== Ppp1r14c, Protein phosphatase 1 regulatory subunit 14C in Rattus norvegicus [Q8R4R9] ==

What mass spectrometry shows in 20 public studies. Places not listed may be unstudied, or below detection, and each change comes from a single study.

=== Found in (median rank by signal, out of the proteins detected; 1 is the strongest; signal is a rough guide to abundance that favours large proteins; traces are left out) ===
* heart [rank 1200 of 4200 (7 studies, 920 to 2700)]
* heart left ventricle [rank 1500 of 3300 (2 studies, 1300 to 1600)]
* PC12 cells [rank 1700 of 3700 (2 studies, 1200 to 2200)]
* heart ventricle [rank 1500 of 2100 (1 study)]
* left ventricle [rank 2700 of 5400 (1 study)]
* cardiomyocytes [rank 2700 of 4700 (2 studies, 1900 to 3500)]
* right ventricle [rank 2900 of 5300 (1 study)]
* cortical neurons [rank 3100 of 4700 (1 study)]
* right atrium [rank 3700 of 5700 (1 study)]
* cultured neuronal cells [rank 4400 of 6300 (1 study)]
* hippocampus [rank 5700 of 8900 (2 studies, 5500 to 6000)]

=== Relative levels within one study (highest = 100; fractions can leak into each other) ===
* left ventricle 100, right ventricle 94, right atrium 46, left atrium 39

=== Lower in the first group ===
* rat PC12 cells (total cell lysate); ATG5 knockout vs wild type: 1.8x (n=3)

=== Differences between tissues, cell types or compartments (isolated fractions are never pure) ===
* heart tissue of rats; left atrium vs left ventricle: 2.6x lower (n=3)